# Saccharomyces cerevisiae SPO24, Sporulation protein 24

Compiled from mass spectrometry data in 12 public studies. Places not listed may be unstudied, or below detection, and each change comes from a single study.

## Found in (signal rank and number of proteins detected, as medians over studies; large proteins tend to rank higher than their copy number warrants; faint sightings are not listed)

- colonies	rank 760 of 2500 (1 study)
- meiotic cells	rank 1700 of 2600 (1 study)
- cultured cells	rank 2100 of 3400 (4 studies, 1700 to 2400)

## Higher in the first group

- 42 °C for 60 min vs 25 °C, Hsf1-depleted Msn2/4-deleted cells [Saccharomyces cerevisiae cells]: quantified only in Mutant soluble 42C (n=3)
- oleate vs glucose as carbon source [whole cells of Saccharomyces cerevisiae strain BY4741]: 18x (n=4)

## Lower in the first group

- 30 min recovery vs YPE growth, wild type [Saccharomyces cerevisiae cells]: 7.9x (n=3)

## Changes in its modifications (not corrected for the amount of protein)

- S32 phosphorylation (Q3E752): nitrogen starvation vs exponential growth, wild type [Saccharomyces cerevisiae wild-type cells grown in synthetic dextrose complete medium]: 1.6x higher (n=6)
- S55 phosphorylation (Q3E752): starvation vs exponential growth [Saccharomyces cerevisiae BY4741 cells]: 3.2x higher (n=2)
- S63 phosphorylation (Q3E752): rapamycin for 1 h vs untreated, in npr1 deletion cells [Saccharomyces cerevisiae cells grown in synthetic dextrose complete medium]: 1.7x higher (n=3)
- S63 phosphorylation (Q3E752): nocodazole mitotic arrest (90 min) vs early S-phase (30 min) after release from G1 [W303 Saccharomyces cerevisiae cells synchronized in G1 with alpha factor and released]: 2.4x lower (n=3)
- S63 phosphorylation (Q3E752): nitrogen starvation vs exponential growth, wild type [Saccharomyces cerevisiae wild-type cells grown in synthetic dextrose complete medium]: 1.6x higher (n=6)
- S63 phosphorylation (Q3E752): starvation vs exponential growth [Saccharomyces cerevisiae BY4741 cells]: 1.5x lower (n=2)